# Nucleotide sugar epimerase/dehydratase WbpM (wbpM), Pseudomonas aeruginosa

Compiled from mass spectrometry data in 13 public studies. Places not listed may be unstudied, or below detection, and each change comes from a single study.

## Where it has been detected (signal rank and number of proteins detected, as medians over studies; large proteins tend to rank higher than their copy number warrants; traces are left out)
- cultured cells (Pseudomonas aeruginosa with Pseudomonas phage WCHPA-P1) — no. 560 of 3400 (1 study)
- cultured cells (Pseudomonas aeruginosa with Pseudomonas phage phiKZ) — no. 1000 of 3000 (2 studies, 810 to 1200)
- cultured cells — no. 1200 of 2800 (11 studies, middle half 1000 to 1400)
- pellicle biofilm — no. 1100 of 1800 (1 study)
- intracellular in epithelial cells (Pseudomonas aeruginosa with Homo sapiens) — no. 2100 of 4200 (1 study)

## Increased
- carbenicillin (4 h) vs untreated 4 h control [Pseudomonas aeruginosa clinical isolate LESB58 grown in cation-adjusted Mueller-Hinton broth]: 2.8× (n=4)
- nutrient-replete growth vs 48 h nitrogen starvation [Pseudomonas aeruginosa UCBPP-PA14 cells in MOPS minimal medium]: 13× (n=4)